== GMP reductase 1 (Gmpr) in Mus musculus ==

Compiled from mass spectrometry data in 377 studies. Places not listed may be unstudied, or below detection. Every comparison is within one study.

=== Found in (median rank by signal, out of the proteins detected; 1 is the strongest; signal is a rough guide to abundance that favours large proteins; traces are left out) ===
- nucleus pulposus — no. 170 of 4300 (1 study)
- cortical projection neurons — no. 210 of 1400 (1 study)
- primary neurons — no. 620 of 9200 (1 study)
- muscle — no. 520 of 3500 (3 studies, 270 to 690)
- spinal cord neural stem cells — no. 670 of 5400 (1 study)
- skeletal muscle — no. 520 of 3200 (17 studies, middle half 430 to 630)
- tibialis anterior muscle — no. 410 of 1900 (4 studies, 390 to 460)
- cardiac outflow tract — no. 750 of 6200 (1 study)
- triceps brachii muscle — no. 430 of 2000 (1 study)
- ventral mesencephalon — no. 370 of 1500 (1 study)
- extensor digitorum longus muscle — no. 580 of 3400 (2 studies, 450 to 710)
- adipose tissue — no. 820 of 6500 (1 study)
- left atrium — no. 740 of 5300 (2 studies, 690 to 780)
- liver sinusoidal endothelial cells — no. 820 of 6500 (1 study)
- right atrium — no. 770 of 5500 (2 studies, 720 to 820)
- caudate putamen — no. 400 of 1500 (1 study)
- gastrocnemius muscle — no. 560 of 2700 (7 studies, 220 to 650)
- medial forebrain bundle — no. 420 of 1500 (1 study)
- cortical thymic epithelial cells — no. 600 of 2900 (1 study)
- microglia — no. 880 of 6100 (8 studies, middle half 770 to 1500)
- diaphragm — no. 890 of 6100 (1 study)
- quadriceps muscle — no. 650 of 3100 (3 studies, 650 to 1300)
- soleus muscle — no. 710 of 3500 (8 studies, middle half 600 to 880)
- heart left ventricle — no. 690 of 2900 (7 studies, 490 to 1900)
- right ventricle — no. 900 of 4800 (4 studies, 540 to 1100)
- left ventricle — no. 910 of 4700 (6 studies, 600 to 1100)
- heart — no. 820 of 3700 (32 studies, middle half 600 to 1100)
- liver endothelial cells — no. 880 of 4100 (1 study)
- peripheral nerve — no. 790 of 2900 (1 study)
- pancreatic islets — no. 1200 of 5700 (6 studies, 890 to 1800)
- blood plasma — no. 790 of 2400 (1 study)
- brown adipose tissue — no. 1000 of 3800 (12 studies, middle half 770 to 1300)
- rectus femoris muscle — no. 870 of 2700 (1 study)
- hippocampal neurons — no. 1500 of 7300 (2 studies, 1100 to 1800)
- muscle-tendon junction — no. 1000 of 3400 (1 study)
- spinal cord — no. 1000 of 3300 (5 studies, 340 to 1800)
- posterior presomitic mesoderm — no. 1500 of 7400 (1 study)
- flexor digitorum brevis muscle — no. 750 of 1700 (1 study)
- spinal cord stem cell cultures — no. 1300 of 4900 (1 study)
- cardiomyocytes — no. 790 of 1800 (3 studies, 520 to 1200)
- preMegE bone marrow progenitors — no. 1200 of 4200 (1 study)
- kidney — no. 1400 of 5200 (23 studies, middle half 1100 to 1700)
- heart infarct border zone — no. 1100 of 2900 (1 study)
- anterior presomitic mesoderm — no. 1700 of 7500 (1 study)
- alveolar macrophages — no. 1300 of 4000 (1 study)
- ovary — no. 1700 of 6900 (2 studies, 1200 to 2100)
- large intestine — no. 1800 of 7300 (1 study)
- skeletal muscle fibers — no. 840 of 1700 (2 studies, 580 to 1100)
- lung fibroblasts — no. 1800 of 7100 (1 study)
- kidney tubules — no. 1700 of 6100 (2 studies, 1500 to 1800)
- hippocampus — no. 1400 of 4300 (41 studies, middle half 1100 to 1700)
- striatum — no. 1600 of 5400 (8 studies, middle half 1300 to 1800)
- forebrain excitatory neurons — no. 1500 of 4700 (1 study)
- tear fluid — no. 710 of 1100 (1 study)
- fetal liver HSPCs — no. 1400 of 3800 (1 study)
- cultured hippocampal neurons — no. 1500 of 4400 (1 study)
- cultured microglia — no. 1900 of 7000 (1 study)
- bone marrow — no. 2000 of 7600 (2 studies, 1500 to 2500)
- stomach — no. 2000 of 7700 (3 studies, 2000 to 2100)
- nucleus accumbens — no. 950 of 1700 (4 studies, 470 to 1200)
- hippocampal slice culture — no. 970 of 1800 (1 study)
- somites — no. 2000 of 7500 (1 study)
- thalamus — no. 1700 of 5200 (2 studies, 630 to 2700)
- glomeruli — no. 2300 of 9700 (1 study)
- N9 microglia — no. 1900 of 6300 (1 study)
- hippocampal CA pyramidal cell layer — no. 1500 of 3800 (1 study)
- astrocytes — no. 2000 of 6800 (2 studies, 600 to 3400)
- thymus — no. 2200 of 7900 (2 studies, 1800 to 2600)
- frontal cortex — no. 1800 of 5400 (2 studies, 1200 to 2400)
- BV-2 cells — no. 2000 of 6100 (4 studies, 1400 to 3100)
- tendon — no. 1500 of 3600 (1 study)
- B16-F10 cells — no. 2200 of 7400 (1 study)
- brain — no. 1800 of 5000 (40 studies, middle half 1500 to 2000)
- cancer-associated fibroblasts — no. 1900 of 5500 (1 study)
- B16 cells — no. 1900 of 5600 (1 study)
- cortical astrocytes — no. 2100 of 6500 (1 study)
- glomerulus — no. 1900 of 5300 (2 studies)
- hippocampal graft (Homo sapiens with Mus musculus) — no. 2300 of 7600 (1 study)
- colon — no. 1800 of 4800 (7 studies, 1100 to 2700)
- sciatic nerve — no. 2000 of 5500 (4 studies, 1500 to 2500)
- hypothalamus — no. 1900 of 5000 (8 studies, middle half 1200 to 2200)
- renal proximal tubule cells — no. 1200 of 2000 (1 study)
- dentate gyrus granule cell layer — no. 1700 of 3700 (1 study)
- bone marrow inflammatory monocytes — no. 2300 of 6700 (1 study)
- preCFU-E bone marrow progenitors — no. 1900 of 4400 (1 study)
- mast cells — no. 2300 of 6600 (1 study)
- cortex — no. 1900 of 4200 (3 studies, 1100 to 3400)
- cortico-hippocampal neurons — no. 1800 of 3800 (1 study)
- cerebral cortex — no. 2300 of 6300 (11 studies, middle half 1500 to 2700)
- MEF cells — no. 2100 of 5100 (1 study)
- immortalized macrophages — no. 1300 of 1900 (1 study)
- kidney glomerulus — no. 2800 of 8800 (1 study)
- IMG microglial cells — no. 2600 of 7700 (2 studies, 2400 to 2900)
- spleen — no. 2700 of 7800 (8 studies, middle half 1900 to 3200)
- liver-recruited macrophages — no. 2100 of 4600 (1 study)
- lens fiber cells — no. 1500 of 2300 (1 study)
- midbrain — no. 2200 of 5100 (1 study)
- cecum — no. 2100 of 4200 (1 study)
- corpus callosum — no. 2300 of 5100 (2 studies, 2200 to 2400)
- Ba/F3 cells — no. 2300 of 5300 (2 studies, 1400 to 3300)
- immortalized bone marrow-derived macrophages — no. 2400 of 5400 (2 studies, 1900 to 2800)
- forepaw — no. 1900 of 3500 (1 study)
- RAW264.7 cells — no. 2500 of 5700 (2 studies, 2300 to 2700)
- spermatogonia — no. 2800 of 7300 (1 study)
- lens — no. 1900 of 3200 (1 study)
- ventral tegmental area — no. 1900 of 3200 (1 study)
- blood progenitor cells — no. 3200 of 8300 (1 study)
- podocytes — no. 2600 of 5500 (2 studies, 2300 to 3000)
- back skin — no. 2200 of 3600 (1 study)
- retina — no. 2900 of 6700 (4 studies, 2900 to 3100)
- lung — no. 3000 of 6800 (10 studies, middle half 2100 to 3300)
- cortical GFP-negative cells — no. 2500 of 4700 (1 study)
- cerebellum — no. 3000 of 6300 (6 studies, 1200 to 3200)
- thoracic aorta — no. 3400 of 7900 (1 study)
- prefrontal cortex — no. 2900 of 5600 (4 studies, 2500 to 3000)
- neural stem cells — no. 2800 of 5200 (2 studies, 660 to 5000)
- liver — no. 3100 of 5900 (16 studies, middle half 2400 to 3500)
- glomerular endothelial cells — no. 2500 of 4000 (1 study)
- Hoxb8-derived macrophages — no. 2600 of 4300 (1 study)
- inhibitory forebrain neurons — no. 2500 of 3800 (1 study)
- epididymal white adipose tissue — no. 3200 of 6100 (2 studies, 2000 to 4400)
- gonadal adipose tissue — no. 3300 of 6400 (1 study)
- J774A.1 cells — no. 3200 of 5900 (1 study)
- cortical cultures — no. 2800 of 4200 (1 study)
- lineage-negative bone marrow cells — no. 2700 of 4000 (1 study)
- subcutaneous white adipose tissue — no. 3700 of 7100 (2 studies, 3100 to 4200)
- colon epithelial cells — no. 3000 of 4700 (1 study)
- distal colon — no. 3400 of 6000 (1 study)
- bone marrow-derived macrophages — no. 3500 of 6300 (5 studies, 2300 to 4100)
- bone marrow neutrophils — no. 2900 of 4200 (1 study)
- CD8+ T cells — no. 4000 of 7700 (2 studies, 2900 to 5000)
- NSC-34 cells — no. 3600 of 6300 (1 study)
- neuroblastoma tumor — no. 4200 of 8200 (2 studies, 2700 to 5700)
- MIN6 cells — no. 4200 of 8300 (1 study)
- embryonic fibroblasts — no. 4400 of 7700 (7 studies, 3100 to 5100)
- C2C12 cells — no. 4500 of 7200 (1 study)
- tenocytes — no. 4200 of 6200 (1 study)
- blood myeloid cells — no. 4200 of 6000 (1 study)
- intestine — no. 4800 of 7800 (2 studies, 4000 to 5500)
- forebrain — no. 4800 of 7600 (1 study)
- spinal cord macrophages — no. 5100 of 8400 (1 study)
- embryo head — no. 5000 of 7400 (1 study)
- testis — no. 5400 of 8600 (3 studies, 3900 to 6400)
- gonadal white adipocytes — no. 5300 of 7600 (1 study)

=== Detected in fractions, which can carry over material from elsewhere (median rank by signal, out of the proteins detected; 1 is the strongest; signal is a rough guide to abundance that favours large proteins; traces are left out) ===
- skeletal muscle, cytosol — no. 320 of 1500 (1 study)
- inferior colliculus, synaptosome-enriched P2 fraction — no. 640 of 4700 (1 study)
- hippocampus, cytosol — no. 940 of 7800 (1 study)
- heart left ventricle, soluble fraction — no. 680 of 3800 (1 study)
- heart, membranes — no. 940 of 4900 (1 study)
- skeletal muscle, soluble fraction — no. 900 of 3100 (1 study)
- cerebral cortex, cytosol — no. 1600 of 8200 (1 study)
- gastrocnemius muscle, soluble fraction — no. 1200 of 4300 (1 study)
- striatum, synaptosomes — no. 2000 of 7800 (1 study)
- hippocampus, synaptosomes — no. 2100 of 8100 (1 study)

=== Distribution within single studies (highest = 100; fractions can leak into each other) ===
- right ventricle 100, left ventricle 76, left atrium 58, right atrium 48
- kidney 100, brain 70, liver 34
- microglia 100, cultured microglia 26, BV-2 cells 18
- hippocampus 100, cerebral cortex 51, cerebellum 37
- kidney 100, brain 64, liver 34
- skeletal muscle 100, heart 68, liver 31, brain 23, down to lung 7
- dorsal spinal cord 100, sciatic nerve 42, dorsal root ganglion 37
- fractions of neural stem cells: cytosol 100, whole 58, nucleus 31
- hippocampus 100, tectum 87, striatum 84, septum 81, down to cerebellum 43

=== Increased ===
- brain of C57BL/6J mice; 4 weeks vs 1 week of age: 1.8x (n=9)
- crude mitochondrial fraction from brown adipose tissue of adult mice; cold (6 °C) for 3 days vs thermoneutrality (30 °C): quantified only in cold 3 d (n=3)
- crude mitochondrial fraction from brown adipose tissue of adult mice; cold (6 °C) for 7 days vs thermoneutrality (30 °C): quantified only in cold 7 d (n=3)
- brown adipose tissue of adult mice; germline Ucp1 knockout vs wild type: 1.7x (n=8)
- interscapular brown adipose tissue of mice; high-fat diet vs normal chow diet: 3.1x (n=4)
- brown adipose tissue of mice; 12 weeks high-fat diet vs chow diet, in wild type: 3.8x (n=4)
- mouse CCE embryonic stem cells; wild-type LSD1 rescue vs Lsd1 knockout: 1.4x (n=4)
- mouse CCE embryonic stem cells; catalytic-mutant LSD1 (A540E/K662A) rescue vs Lsd1 knockout: 1.4x (n=4)
- kidney of C57BL/6J mice; 4 weeks vs 1 week of age: 1.5x (n=10)
- cytoplasmic fraction of livers from 3-month-old C57BL/6 mice; hepatocyte-specific Atg7 knockout vs control: 2.8x
- liver of adult male CD2F1 mice; C26 tumour-bearing cachexia vs PBS control, both vehicle-treated: quantified only in cachexia vehicle (n=4)
- liver of mice; high-fat diet vs normal chow diet: 1.9x (n=8)
- quiescent primary lung fibroblasts from mice, grown to confluence in culture; 450 mOsm/l medium vs 350 mOsm/l control, both at 37 °C: 1.3x (n=2)
- cultured primary mouse mast cells; IL-4 vs untreated: 1.9x (n=4)
- allograft tumors of mouse melanoma cells grown in C57BL/6 mice; Ndufs4 knockout vs non-targeting control: 1.6x (n=4)
- sorted blood reticulocytes of mice; Maea conditional knockout (Vav1-Cre) vs wild type: 4.8x (n=2)
- subcutaneous white adipose tissue of male C57BL/6J mice; cold (5 °C) vs thermoneutral (30 °C), 3 weeks: 1.7x (n=5)

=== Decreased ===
- brown adipose tissue of mice; Emc3 knockout vs floxed control: 2.9x (n=3)
- cultured mouse cells with wild-type ZNG1; Beng50 vs untreated, wild-type cells: 1.7x (n=4)
- mouse embryonic fibroblasts and early iPSC colonies during reprogramming with Yamanaka factors; CYLD-deficient vs wild-type, day 4 of reprogramming: 1.7x (n=3)
- mouse embryonic stem cell-derived gastruloids; 72 h vs 0 h: 1.8x (n=3)
- mouse embryonic stem cell-derived gastruloids; 120 h vs 0 h: 1.9x (n=3)
- heart of young mice; cardiac-specific Cox10 knockout vs wild type: 1.6x (n=5)
- heart tissue of mice; Barth syndrome model vs wild type, both given solvent: 12x (n=3)
- Hoxb8-immortalized myeloid progenitors from C57BL/6 mice differentiated into macrophages in culture; CCDC134 knockout vs control sgRen: 1.7x (n=4)
- intestinal epithelial cells isolated from the colon of mice; wild-type Citrobacter rodentium infection vs uninfected: 3x (n=2)
- kidney of adult mice; unilateral ureteral obstruction vs sham operation: 3.1x (n=5)
- Lin-negative leukemia stem cells sorted from spleens of leukemic mice; Slc6a6 (TauT) knockout vs wild type: 2.8x (n=5)
- cultured primary mouse mast cells; IgE and IL-33 vs untreated: 2.7x (n=4)
- cultured primary mouse mast cells; IL-4 and IL-33 vs untreated: 1.6x (n=4)
- mouse embryonic fibroblast (MEF) cells; osmotic stress (sucrose 450 mosm/L, 24 h) vs control medium, both mock transfected: 3.1x (n=5)
- mouse embryonic fibroblast (MEF) cells; osmotic stress (sucrose 450 mosm/L, 24 h) vs control medium, both Bpgm knockdown: 2.4x (n=5)
- right ventricle of mice; Pkp2 conditional knockout vs control: 1.5x (n=5)
- spleen of C57BL/6J mice; 4 weeks vs 1 week of age: 2.1x (n=10)

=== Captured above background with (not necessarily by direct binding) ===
- anti-HA pull-downs from immortalized mouse embryonic fibroblasts; LysoTag lysosome IP vs mock IP, wild-type VPS35: quantified only in WT lysosome IP (n=6)
- anti-HA pull-downs from immortalized mouse embryonic fibroblasts; LysoTag lysosome IP vs mock IP, VPS35 D620N: quantified only in D620N lysosome IP (n=6)

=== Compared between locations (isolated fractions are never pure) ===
- Mus musculus; isolated brain endothelial cells vs full brain tissue: 15x lower (n=4)
- Mus musculus; cTECs vs mTECs: 1.5x higher (n=3)
- Mus musculus; dorsal spinal cord vs dorsal root ganglia: 2.7x higher (n=6)
- Mus musculus; hippocampus vs cerebral cortex: 2.3x higher (n=16)
- Mus musculus; kidney vs brain: 1.4x higher (n=2)
- Mus musculus; kidney vs brain: 1.5x higher (n=2)
- Mus musculus nuclear extract; kidney vs liver, ZT4: 8.1x higher (n=3)
- Mus musculus nuclear extract; kidney vs liver, ZT7: 8x higher (n=3)
- Mus musculus nuclear extract; kidney vs liver, ZT10: 19x higher (n=3)
- Mus musculus; liver vs brain: 2x lower (n=2)
- Mus musculus; liver vs brain: 1.9x lower (n=2)
- mouse neural stem cells; nucleus vs cytosol: 3.2x lower (n=4)
- Mus musculus; preCFU-E vs preMegE, both wild type: 2.2x lower (n=3)
- heart tissue of mice; right atrium vs right ventricle: 1.8x lower (n=3)